Mus musculus Nxnl1 (Nucleoredoxin-like protein 1)

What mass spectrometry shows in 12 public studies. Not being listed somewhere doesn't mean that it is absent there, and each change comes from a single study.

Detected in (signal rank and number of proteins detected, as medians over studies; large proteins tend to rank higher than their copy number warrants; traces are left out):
• retina — no. 1700 of 4500 (8 studies, middle half 1200 to 2400)
• neural retina — no. 2600 of 6200 (2 studies, 2500 to 2800)

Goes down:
• Rho P23H/WT retinitis pigmentosa model vs wild type — retinas of adult C57BL/6J mice — 1.6x (n=8)

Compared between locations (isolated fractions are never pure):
• outer nuclear layer vs photoreceptor segments, in control mice — Mus musculus — 38x lower (n=6)